Klk1b11 Kallikrein 1-related peptidase b11 in Mus musculus [P15946]

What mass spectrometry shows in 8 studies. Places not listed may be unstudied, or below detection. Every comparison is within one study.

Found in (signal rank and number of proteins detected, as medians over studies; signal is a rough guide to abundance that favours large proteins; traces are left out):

• submandibular gland; #2 of 3600 (1 study)
• saliva; #17 of 2700 (1 study)
• oral lavage; #63 of 200 (1 study)
• tear fluid; #350 of 1300 (2 studies, 55 to 650)
• stomach; #4400 of 7700 (1 study)

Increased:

• Compound 27 Elovl1 inhibitor (7 days) vs vehicle, in membrane fraction of bone marrow cells from INR leukemic mice co-cultured with bone marrow endothelial cells: 2.2× (n=3)
• CCDC134 knockout vs control sgRen, in Hoxb8-immortalized myeloid progenitors from C57BL/6 mice differentiated into macrophages in culture: 2.6× (n=4)

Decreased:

• corneal abrasion (18 h) vs basal, in Pax6+/+ mice, in tears of adult female mice: 1.6× (n=5)